CTHT_0065460 – Ste24 endopeptidase, Chaetomium thermophilum

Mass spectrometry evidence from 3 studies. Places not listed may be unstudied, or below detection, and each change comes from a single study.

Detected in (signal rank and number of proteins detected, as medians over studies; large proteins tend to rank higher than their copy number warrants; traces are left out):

• mycelium — #1600 of 3700 (1 study)
• cultured cells — #2600 of 5000 (1 study)

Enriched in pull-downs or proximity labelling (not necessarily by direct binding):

• ribosome-pellet fraction of anti-FLAG pull-downs from Chaetomium thermophilum membranes; SND3-TwinStrep/CCDC47-FLAG pull-down vs wild-type control pull-down, both in the ribosome-pellet fraction: quantified only in SND3/CCDC47 pellet (n=4)